Title: ponA, Penicillin-binding protein 1A/1B in Bacillus subtilis

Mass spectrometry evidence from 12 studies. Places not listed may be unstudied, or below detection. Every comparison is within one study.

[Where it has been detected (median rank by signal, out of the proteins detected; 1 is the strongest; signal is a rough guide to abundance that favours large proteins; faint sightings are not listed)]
• cultured cells; #340 of 1700 (8 studies, middle half 310 to 410)
• pellicle biofilm; #440 of 2500 (1 study)
• spores; #430 of 1500 (2 studies, 280 to 580)
• spores and germinating cells; #800 of 1500 (1 study)

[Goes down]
• Bacillus subtilis PY79 cells with clean deletion of rsbRA-rsbS and all other stressosome components; 3% ethanol (60 min) vs untreated, in stressosome deletion strain: 1.7× (n=3)
• Bacillus subtilis PY79 cells with stop codons in rsbRA and rsbS and deletion of other stressosome components; 3% ethanol (60 min) vs untreated, in rsbRA/rsbS stop-codon strain: 1.9× (n=3)